# Bacillus subtilis csbB (Putative glycosyltransferase CsbB) [Q45539]

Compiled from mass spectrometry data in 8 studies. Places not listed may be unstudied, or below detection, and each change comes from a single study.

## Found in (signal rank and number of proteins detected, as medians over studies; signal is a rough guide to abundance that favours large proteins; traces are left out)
spores — #990 of 1800 (1 study)
cultured cells — #1000 of 1700 (5 studies, 550 to 1100)

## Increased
transition phase vs late exponential phase, (p)ppGpp0 ymcA double mutant, in Bacillus subtilis 168 cells grown in LB: 2.5-fold (n=4)
ymcA deletion vs wild type, late exponential phase, in Bacillus subtilis 168 cells grown in LB: 1.9-fold (n=4)

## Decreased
3% ethanol (60 min) vs untreated, in stressosome deletion strain, in Bacillus subtilis PY79 cells with clean deletion of rsbRA-rsbS and all other stressosome components: 1.6-fold (n=3)
20 h vs 8 h of biofilm growth, in pellicle biofilm of Bacillus subtilis NCIB 3610: 5.5-fold (n=3)
32 h vs 8 h of biofilm growth, in pellicle biofilm of Bacillus subtilis NCIB 3610: 8.9-fold (n=3)